Title: Gallus gallus NEXN Ig-like domain-containing protein

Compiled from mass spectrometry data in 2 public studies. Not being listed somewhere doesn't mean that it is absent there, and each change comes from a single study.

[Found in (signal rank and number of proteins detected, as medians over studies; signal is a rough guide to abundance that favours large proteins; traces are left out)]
• embryonic fibroblasts  no. 1400 of 2300 (1 study)
• chondrogenic micromass culture  no. 2700 of 5900 (1 study)

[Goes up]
• day 15 vs day 1 of chondrogenic culture [chondrogenic micromass cultures from chicken embryonic limb bud chondroprogenitor cells]: 1.9× (n=3)